## Mouse depleted plasma 3 h after intraperitoneal LPS versus saline

C57BL/6J mice were injected intraperitoneally with 9 mg/kg lipopolysaccharide (LPS) or with saline, and blood plasma was collected 3 h later. Before analysis, the seven most abundant plasma proteins were removed to improve detection of less abundant proteins. LPS models the early systemic inflammation of Gram-negative sepsis.

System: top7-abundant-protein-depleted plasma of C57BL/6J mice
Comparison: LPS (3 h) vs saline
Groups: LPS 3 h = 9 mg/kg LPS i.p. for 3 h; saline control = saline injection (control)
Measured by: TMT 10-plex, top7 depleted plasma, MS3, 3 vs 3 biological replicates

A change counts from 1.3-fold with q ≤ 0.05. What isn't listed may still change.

Of 407 proteins tested, 6 were higher and 1 lower in “LPS 3 h” than in “saline control”.

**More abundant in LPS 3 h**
gene	name	factor
Igfbp1	Insulin-like growth factor-binding protein 1	17-fold
Cxcl1	Growth-regulated alpha protein	16-fold
Saa3	Serum amyloid A-3 protein	9.8-fold
Ccl2	C-C motif chemokine 2	9.3-fold
Ccl7	C-C motif chemokine 7	8.9-fold
Cxcl10	C-X-C motif chemokine 10	8.7-fold

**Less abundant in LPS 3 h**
symbol	protein name	factor
Col3a1	Collagen alpha-1(III) chain	3.2-fold

The rising proteins are mostly chemokines that recruit neutrophils (CXCL1) and monocytes and lymphocytes (CCL2, CCL7, CXCL10), along with serum amyloid A-3. IGFBP1 is a liver-secreted binding protein that is strongly induced by stress and inflammatory cytokines. Collagen III falls.